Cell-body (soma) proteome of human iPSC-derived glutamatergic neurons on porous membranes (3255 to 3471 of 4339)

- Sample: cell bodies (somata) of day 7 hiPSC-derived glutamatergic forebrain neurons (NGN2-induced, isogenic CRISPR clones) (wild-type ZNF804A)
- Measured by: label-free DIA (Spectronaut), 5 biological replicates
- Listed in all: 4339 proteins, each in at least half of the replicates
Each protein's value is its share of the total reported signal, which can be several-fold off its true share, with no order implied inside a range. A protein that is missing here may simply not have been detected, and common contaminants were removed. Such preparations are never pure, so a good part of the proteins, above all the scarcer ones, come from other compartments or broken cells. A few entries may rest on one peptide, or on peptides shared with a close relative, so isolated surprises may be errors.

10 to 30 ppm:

| Gene | Protein id | Description | Annotated in |
| --- | --- | --- | --- |
| A0A1W2PRB8 | A0A1W2PRB8 | Cofactor required for Sp1 transcriptional activation subunit 6 |  |
| AACS | Q86V21 | Acetoacetyl-CoA synthetase | cytoplasm and cytosol |
| ABCF1 | Q8NE71 | ATP-binding cassette sub-family F member 1 | cytoplasm and nucleus |
| ADGRL2 | A0A6I8PIV6 | Adhesion G protein-coupled receptor L2 |  |
| ALDH16A1 | Q8IZ83 | Aldehyde dehydrogenase family 16 member A1 |  |
| AMFR | Q9UKV5 | E3 ubiquitin-protein ligase AMFR | endoplasmic reticulum |
| ANKRD28 | O15084 | Serine/threonine-protein phosphatase 6 regulatory ankyrin repeat subunit A | nucleus and nucleoplasm |
| ASF1A | Q9Y294 | Histone chaperone ASF1A | nucleus and chromosome |
| ASL | P04424 | Argininosuccinate lyase |  |
| ATCAY | Q86WG3 | Caytaxin | cell projection and axon |
| ATG7 | O95352 | Ubiquitin-like modifier-activating enzyme ATG7 | cytoplasm and preautophagosomal structure |
| ATP5PF | P18859 | ATP synthase peripheral stalk subunit F6, mitochondrial | mitochondrion |
| ATP6V1F | Q16864 | V-type proton ATPase subunit F | cytoplasmic vesicle and secretory vesicle |
| ATP6V1G2 | O95670 | V-type proton ATPase subunit G 2 | melanosome and cytoplasmic vesicle |
| AVL9 | Q8NBF6 | Late secretory pathway protein AVL9 homolog | recycling endosome and membrane |
| BORCS5 | Q969J3 | BLOC-1-related complex subunit 5 | lysosome |
| BRD1 | O95696 | Bromodomain-containing protein 1 | nucleus and chromosome |
| BROX | Q5VW32 | BRO1 domain-containing protein BROX | nucleus |
| BRSK1 | Q8TDC3 | Serine/threonine-protein kinase BRSK1 | cytoplasm and nucleus |
| BYSL | Q13895 | Bystin | cytoplasm and nucleus |
| CAST | A0A0C4DGB5 | Calpastatin |  |
| CASTOR2 | A6NHX0 | Cytosolic arginine sensor for mTORC1 subunit 2 | cytoplasm and cytosol |
| CBARP | Q8N350 | Voltage-dependent calcium channel beta subunit-associated regulatory protein | cytoplasmic vesicle and secretory vesicle |
| CBFB | Q13951 | Core-binding factor subunit beta | nucleus |
| CBLN1 | P23435 | Cerebellin-1 | secreted and postsynaptic cell membrane |
| CCDC88C | Q9P219 | Protein Daple | cytoplasm and cell junction |
| CCDC93 | Q567U6 | Coiled-coil domain-containing protein 93 | early endosome |
| CD276 | Q5ZPR3 | CD276 antigen | membrane |
| CDC123 | O75794 | Translation initiation factor eIF2 assembly protein | cytoplasm |
| CDC16 | Q13042 | Cell division cycle protein 16 homolog | cytoplasm and cytoskeleton |
| CDK1 | P06493 | Cyclin-dependent kinase 1 | nucleus and cytoplasm |
| CDKN1B | P46527 | Cyclin-dependent kinase inhibitor 1B | nucleus and cytoplasm |
| CEP41 | Q9BYV8 | Centrosomal protein of 41 kDa | cytoplasm and cytoskeleton |
| CHD7 | Q9P2D1 | Chromodomain-helicase-DNA-binding protein 7 | nucleus and nucleolus |
| CHN1 | P15882 | N-chimaerin |  |
| CIZ1 | Q9ULV3 | Cip1-interacting zinc finger protein | nucleus |
| CLCC1 | Q96S66 | Chloride channel CLIC-like protein 1 | endoplasmic reticulum |
| CLCN4 | P51793 | H(+)/Cl(-) exchange transporter 4 | early endosome membrane and late endosome membrane |
| CLP1 | Q92989 | Polyribonucleotide 5'-hydroxyl-kinase Clp1 | nucleus |
| CNOT10 | Q9H9A5 | CCR4-NOT transcription complex subunit 10 | cytoplasm and nucleus |
| CNOT7 | Q9UIV1 | CCR4-NOT transcription complex subunit 7 | nucleus and cytoplasm |
| CRABP2 | P29373 | Cellular retinoic acid-binding protein 2 | cytoplasm and endoplasmic reticulum |
| DAAM1 | Q9Y4D1 | Disheveled-associated activator of morphogenesis 1 | cytoplasm and cytoskeleton |
| DAB2IP | Q5VWQ8 | Disabled homolog 2-interacting protein | cytoplasm and cell membrane |
| DCK | P27707 | Deoxycytidine kinase | nucleus |
| DDX20 | Q9UHI6 | Probable ATP-dependent RNA helicase DDX20 | cytoplasm and nucleus |
| DERA | Q9Y315 | Deoxyribose-phosphate aldolase | cytoplasm and cytoplasmic granule |
| DFFA | O00273 | DNA fragmentation factor subunit alpha | cytoplasm |
| DIP2C | Q9Y2E4 | Disco-interacting protein 2 homolog C |  |
| DMAC2L | Q99766 | ATP synthase subunit s, mitochondrial | mitochondrion |
| DMXL2 | Q8TDJ6 | DmX-like protein 2 | cytoplasmic vesicle and secretory vesicle |
| DNAAF10 | Q96MX6 | Dynein axonemal assembly factor 10 | dynein axonemal particle |
| DNAJC6 | O75061 | Auxilin | cytoplasmic vesicle and clathrin-coated vesicle |
| DNAJC7 | Q99615 | DnaJ homolog subfamily C member 7 | cytoplasm and nucleus |
| DOCK11 | Q5JSL3 | Dedicator of cytokinesis protein 11 |  |
| DYRK1A | Q13627 | Dual specificity tyrosine-phosphorylation-regulated kinase 1A | nucleus |
| EFNA5 | P52803 | Ephrin-A5 | cell membrane and membrane |
| ELP2 | Q6IA86 | Elongator complex protein 2 | cytoplasm and nucleus |
| ENDOD1 | O94919 | Endonuclease domain-containing 1 protein | secreted |
| ENY2 | Q9NPA8 | Transcription and mRNA export factor ENY2 | nucleus and nucleoplasm |
| EPN1 | Q9Y6I3 | Epsin-1 | cytoplasm and cell membrane |
| EXOSC1 | Q9Y3B2 | Exosome complex component CSL4 | nucleus and nucleolus |
| FAM120A | Q9NZB2 | Constitutive coactivator of PPAR-gamma-like protein 1 | cytoplasm and cell membrane |
| FAM120B | Q96EK7 | Constitutive coactivator of peroxisome proliferator-activated receptor gamma | nucleus |
| FAM162A | Q96A26 | Protein FAM162A | mitochondrion |
| FAM8A1 | Q9UBU6 | Protein FAM8A1 | membrane |
| FBXL18 | Q96ME1 | F-box/LRR-repeat protein 18 |  |
| FER | P16591 | Tyrosine-protein kinase Fer | cytoplasm and cytoskeleton |
| FLII | Q13045 | Protein flightless-1 homolog | nucleus and cytoplasm |
| FOCAD | Q5VW36 | Focadhesin | cell junction and focal adhesion |
| FUCA2 | Q9BTY2 | Plasma alpha-L-fucosidase | secreted |
| GDAP2 | Q9NXN4 | Ganglioside-induced differentiation-associated protein 2 |  |
| GEMIN4 | P57678 | Gem-associated protein 4 | cytoplasm and nucleus |
| GIGYF2 | Q6Y7W6 | GRB10-interacting GYF protein 2 |  |
| GLRX | P35754 | Glutaredoxin-1 | cytoplasm |
| GMDS | O60547 | GDP-mannose 4,6 dehydratase |  |
| GOLIM4 | O00461 | Golgi integral membrane protein 4 | Golgi and endosome membrane |
| GOPC | Q9HD26 | Golgi-associated PDZ and coiled-coil motif-containing protein | cytoplasm and Golgi |
| GPAT4 | Q86UL3 | Glycerol-3-phosphate acyltransferase 4 | endoplasmic reticulum |
| GPX4 | P36969 | Phospholipid hydroperoxide glutathione peroxidase GPX4 | mitochondrion and cytoplasm |
| GRAMD4 | Q6IC98 | GRAM domain-containing protein 4 | mitochondrion and endoplasmic reticulum |
| GRIP1 | Q9Y3R0 | Glutamate receptor-interacting protein 1 | cytoplasmic vesicle and perikaryon |
| GRK5 | P34947 | G protein-coupled receptor kinase 5 | cytoplasm and nucleus |
| GTF3C1 | Q12789 | General transcription factor 3C polypeptide 1 | nucleus |
| H2AC21 | Q8IUE6 | Histone H2A type 2-B | nucleus and chromosome |
| HECTD3 | Q5T447 | E3 ubiquitin-protein ligase HECTD3 | cytoplasm and perinuclear region |
| HMG20A | Q9NP66 | High mobility group protein 20A | nucleus |
| HMGA2 | P52926 | High mobility group protein HMGI-C | nucleus |
| HSF1 | Q00613 | Heat shock factor protein 1 | nucleus and cytoplasm |
| HSPB1 | P04792 | Heat shock protein beta-1 | cytoplasm and nucleus |
| INTS1 | Q8N201 | Integrator complex subunit 1 | nucleus |
| INTS8 | Q75QN2 | Integrator complex subunit 8 | nucleus and chromosome |
| INTS9 | Q9NV88 | Integrator complex subunit 9 | nucleus and cytoplasm |
| IPO8 | O15397 | Importin-8 | cytoplasm and nucleus |
| ITM2B | Q9Y287 | Integral membrane protein 2B | Golgi and cell membrane |
| KBTBD11 | O94819 | Kelch repeat and BTB domain-containing protein 11 |  |
| KLHL9 | Q9P2J3 | Kelch-like protein 9 |  |
| LAMA5 | O15230 | Laminin subunit alpha-5 | secreted and extracellular space |
| LOXL1 | Q08397 | Lysyl oxidase homolog 1 | secreted and extracellular space |
| LRRC20 | Q8TCA0 | Leucine-rich repeat-containing protein 20 |  |
| LRRFIP2 | Q9Y608 | Leucine-rich repeat flightless-interacting protein 2 |  |
| MAPK8IP1 | Q9UQF2 | C-Jun-amino-terminal kinase-interacting protein 1 | cytoplasm and perinuclear region |
| MED25 | Q71SY5 | Mediator of RNA polymerase II transcription subunit 25 | nucleus |
| MFF | Q9GZY8 | Mitochondrial fission factor | mitochondrion and peroxisome |
| MICAL3 | Q7RTP6 | [F-actin]-monooxygenase MICAL3 | cytoplasm and cell cortex |
| MINDY3 | Q9H8M7 | Ubiquitin carboxyl-terminal hydrolase MINDY-3 | nucleus |
| MIPEP | Q99797 | Mitochondrial intermediate peptidase | mitochondrion |
| MORC3 | Q14149 | MORC family CW-type zinc finger protein 3 | nucleus and nucleoplasm |
| MRPL40 | Q9NQ50 | Large ribosomal subunit protein mL40 | mitochondrion |
| MRPS26 | Q9BYN8 | Small ribosomal subunit protein mS26 | mitochondrion |
| MT-ND5 | P03915 | NADH-ubiquinone oxidoreductase chain 5 | mitochondrion |
| MTAP | Q13126 | S-methyl-5'-thioadenosine phosphorylase | cytoplasm and nucleus |
| MTMR1 | Q13613 | Phosphatidylinositol-3-phosphate phosphatase MTMR1 | cell membrane and cytoplasm |
| MTMR2 | Q13614 | Phosphatidylinositol-3,5-bisphosphate 3-phosphatase MTMR2 | cytoplasm and early endosome membrane |
| MYO1C | O00159 | Unconventional myosin-Ic | cytoplasm and nucleus |
| NDUFS6 | O75380 | NADH dehydrogenase [ubiquinone] iron-sulfur protein 6, mitochondrial | mitochondrion |
| NELFE | P18615 | Negative elongation factor E | nucleus and chromosome |
| NHLRC2 | Q8NBF2 | NHL repeat-containing protein 2 | cytoplasm and cytosol |
| NLE1 | Q9NVX2 | Notchless protein homolog 1 | nucleus and nucleolus |
| NME2P1 | O60361 | Putative nucleoside diphosphate kinase |  |
| NOL11 | Q9H8H0 | Nucleolar protein 11 | nucleus and nucleolus |
| NOP2 | P46087 | 28S rRNA (cytosine(4447)-C(5))-methyltransferase | nucleus and nucleolus |
| NSMCE4A | Q9NXX6 | Non-structural maintenance of chromosomes element 4 homolog A | nucleus and chromosome |
| NSUN5 | Q96P11 | 28S rRNA (cytosine-C(5))-methyltransferase | nucleus and nucleolus |
| NTRK3 | Q16288 | NT-3 growth factor receptor | membrane |
| ONECUT2 | O95948 | One cut domain family member 2 | nucleus |
| PACC1 | Q9H813 | Proton-activated chloride channel | cell membrane |
| PAK3 | O75914 | Serine/threonine-protein kinase PAK 3 | cytoplasm |
| PARN | O95453 | Poly(A)-specific ribonuclease PARN | nucleus and cytoplasm |
| PCNA | P12004 | Proliferating cell nuclear antigen | nucleus |
| PDK3 | Q15120 | [Pyruvate dehydrogenase (acetyl-transferring)] kinase isozyme 3, mitochondrial | mitochondrion |
| PDS5B | Q9NTI5 | Sister chromatid cohesion protein PDS5 homolog B | nucleus |
| PGAP1 | Q75T13 | GPI inositol-deacylase | endoplasmic reticulum |
| PHF21B | Q96EK2 | PHD finger protein 21B |  |
| PIGT | Q969N2 | GPI-anchor transamidase component PIGT | endoplasmic reticulum |
| PIK3C2B | O00750 | Phosphatidylinositol 4-phosphate 3-kinase C2 domain-containing subunit beta | microsome and cell membrane |
| PLCD1 | P51178 | 1-phosphatidylinositol 4,5-bisphosphate phosphodiesterase delta-1 |  |
| PLRG1 | O43660 | Pleiotropic regulator 1 | nucleus |
| PODXL2 | Q9NZ53 | Podocalyxin-like protein 2 | membrane |
| PPM1L | Q5SGD2 | Protein phosphatase 1L | membrane |
| PPP1R2/PPP1R2B | P41236 | Protein phosphatase inhibitor 2 |  |
| PPP2R2D | Q66LE6 | Serine/threonine-protein phosphatase 2A 55 kDa regulatory subunit B delta isoform | cytoplasm |
| PPP3CC | P48454 | Serine/threonine-protein phosphatase 2B catalytic subunit gamma isoform | mitochondrion |
| PRPF38B | Q5VTL8 | Pre-mRNA-splicing factor 38B | nucleus |
| PSEN1 | P49768 | Presenilin-1 | endoplasmic reticulum and Golgi |
| PTPRD | P23468 | Receptor-type tyrosine-protein phosphatase delta | membrane |
| QTRT1 | Q9BXR0 | Queuine tRNA-ribosyltransferase catalytic subunit 1 | cytoplasm and mitochondrion |
| RAB8B | Q92930 | Ras-related protein Rab-8B | cell membrane and cytoplasmic vesicle |
| RABEPK | Q7Z6M1 | Rab9 effector protein with kelch motifs | cytoplasm and endosome membrane |
| RABGEF1 | Q9UJ41 | Rab5 GDP/GTP exchange factor | cytoplasm and early endosome |
| RABGGTA | Q92696 | Geranylgeranyl transferase type-2 subunit alpha |  |
| RARS2 | Q5T160 | Probable arginine--tRNA ligase, mitochondrial | mitochondrion |
| REEP2 | Q9BRK0 | Receptor expression-enhancing protein 2 | membrane |
| RMC1 | Q96DM3 | Regulator of MON1-CCZ1 complex | lysosome and late endosome membrane |
| RNF220 | Q5VTB9 | E3 ubiquitin-protein ligase RNF220 | cytoplasm and nucleus |
| RPA3 | P35244 | Replication protein A 14 kDa subunit | nucleus |
| RPL37A | P61513 | Large ribosomal subunit protein eL43 | cytoplasm |
| RUSF1 | Q96GQ5 | RUS family member 1 | membrane |
| SAR1B | Q9Y6B6 | Small COPII coat GTPase SAR1B | endoplasmic reticulum and Golgi |
| SCAF1 | Q9H7N4 | Splicing factor, arginine/serine-rich 19 | nucleus |
| SCAPER | Q9BY12 | S phase cyclin A-associated protein in the endoplasmic reticulum | endoplasmic reticulum and nucleus |
| SCLY | Q96I15 | Selenocysteine lyase | cytoplasm and cytosol |
| SEMA6D | Q8NFY4 | Semaphorin-6D | cell membrane and cytoplasm |
| SETDB1 | Q15047 | Histone-lysine N-methyltransferase SETDB1 | nucleus and cytoplasm |
| SLC1A5 | Q15758 | Neutral amino acid transporter B(0) | cell membrane and melanosome |
| SLC39A6 | Q13433 | Zinc transporter ZIP6 | cell membrane and cell projection |
| SMAP | O00193 | Small acidic protein |  |
| SMG1 | Q96Q15 | Serine/threonine-protein kinase SMG1 | nucleus and cytoplasm |
| SMPD3 | Q9NY59 | Sphingomyelin phosphodiesterase 3 | Golgi and cell membrane |
| SNAPIN | O95295 | SNARE-associated protein Snapin | membrane and cytoplasm |
| SNCA | P37840 | Alpha-synuclein | cytoplasm and membrane |
| SNX15 | Q9NRS6 | Sorting nexin-15 | cytoplasm and membrane |
| SNX17 | Q15036 | Sorting nexin-17 | cytoplasm and early endosome |
| SPATS2 | Q86XZ4 | Spermatogenesis-associated serine-rich protein 2 | cytoplasm |
| SPRY4 | Q9C004 | Protein sprouty homolog 4 | cytoplasm and cell projection |
| SPTLC2 | O15270 | Serine palmitoyltransferase 2 | endoplasmic reticulum |
| SS18 | Q15532 | Protein SSXT | nucleus |
| SSU72 | Q9NP77 | RNA polymerase II subunit A C-terminal domain phosphatase SSU72 | nucleus and cytoplasm |
| STK32C | Q86UX6 | Serine/threonine-protein kinase 32C |  |
| STK39 | Q9UEW8 | STE20/SPS1-related proline-alanine-rich protein kinase | cytoplasm and nucleus |
| STMN3 | Q9NZ72 | Stathmin-3 | Golgi and cell projection |
| SUN1 | O94901 | SUN domain-containing protein 1 | nucleus |
| SUOX | P51687 | Sulfite oxidase, mitochondrial | mitochondrion |
| SURF1 | Q15526 | Surfeit locus protein 1 | mitochondrion |
| SVIP | Q8NHG7 | Small VCP/p97-interacting protein | membrane and smooth endoplasmic reticulum membrane |
| SYNRG | Q9UMZ2 | Synergin gamma | cytoplasm and Golgi |
| TAB1 | Q15750 | TGF-beta-activated kinase 1 and MAP3K7-binding protein 1 | cytoplasm and cytosol |
| TBC1D15 | Q8TC07 | TBC1 domain family member 15 | cytoplasm |
| TCF12 | Q99081 | Transcription factor 12 | nucleus |
| TCF25 | Q9BQ70 | Ribosome quality control complex subunit TCF25 | nucleus and cytoplasm |
| THNSL1 | Q8IYQ7 | Threonine synthase-like 1 |  |
| TMEFF1 | Q8IYR6 | Tomoregulin-1 | cell membrane |
| TMEM126B | Q8IUX1 | Complex I assembly factor TMEM126B, mitochondrial | mitochondrion |
| TMEM87A | Q8NBN3 | Transmembrane protein 87A | cell membrane and Golgi |
| TMX2 | Q9Y320 | Thioredoxin-related transmembrane protein 2 | endoplasmic reticulum and mitochondrion |
| TRMT112 | Q9UI30 | Multifunctional methyltransferase subunit TRM112-like protein | nucleus and nucleoplasm |
| TSC2 | P49815 | Tuberin | lysosome and cytoplasm |
| TSPAN14 | Q8NG11 | Tetraspanin-14 | cell membrane |
| TTC9C | Q8N5M4 | Tetratricopeptide repeat protein 9C |  |
| TUBGCP2 | Q9BSJ2 | Gamma-tubulin complex component 2 | cytoplasm and cytoskeleton |
| UBE2Q1 | Q7Z7E8 | Ubiquitin-conjugating enzyme E2 Q1 | nucleus and cell projection |
| UBQLN4 | Q9NRR5 | Ubiquilin-4 | nucleus and cytoplasm |
| UFSP2 | Q9NUQ7 | Ufm1-specific protease 2 | endoplasmic reticulum and cytoplasm |
| VAV2 | P52735 | Guanine nucleotide exchange factor VAV2 |  |
| VPS13C | Q709C8 | Intermembrane lipid transfer protein VPS13C | mitochondrion and lipid droplet |
| VPS51 | Q9UID3 | Vacuolar protein sorting-associated protein 51 homolog | Golgi and recycling endosome |
| WASF2 | Q9Y6W5 | Actin-binding protein WASF2 | cytoplasm and cytoskeleton |
| WDR13 | Q9H1Z4 | WD repeat-containing protein 13 | nucleus |
| WDR3 | Q9UNX4 | WD repeat-containing protein 3 | nucleus and nucleolus |
| WIZ | A0A669KAV7 | Protein Wiz |  |
| WNK1 | Q9H4A3 | Serine/threonine-protein kinase WNK1 | cytoplasm and nucleus |
| XPO4 | Q9C0E2 | Exportin-4 | cytoplasm and nucleus |
| YY1 | P25490 | Transcriptional repressor protein YY1 | nucleus |
| ZC3H7B | Q9UGR2 | Zinc finger CCCH domain-containing protein 7B | nucleus |
| ZMYM3 | Q14202 | Zinc finger MYM-type protein 3 | nucleus |
| ZNF608 | Q9ULD9 | Zinc finger protein 608 |  |
| ZNG1B/ZNG1A | Q8IUF1 | Zinc-regulated GTPase metalloprotein activator 1B | nucleus |